Glycine max LOC100306255 (GPI-anchored protein)

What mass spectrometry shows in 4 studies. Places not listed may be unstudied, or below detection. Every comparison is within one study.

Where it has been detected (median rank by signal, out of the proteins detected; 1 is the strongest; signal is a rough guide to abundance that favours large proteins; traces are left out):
• alternative protein food [rank 170 of 4300 (1 study)]
• tempeh (microbial community with Glycine max) [rank 100 of 1100 (1 study)]
• seed [rank 310 of 3500 (1 study)]
• tofu [rank 200 of 1300 (1 study)]
• root [rank 1000 of 5500 (1 study)]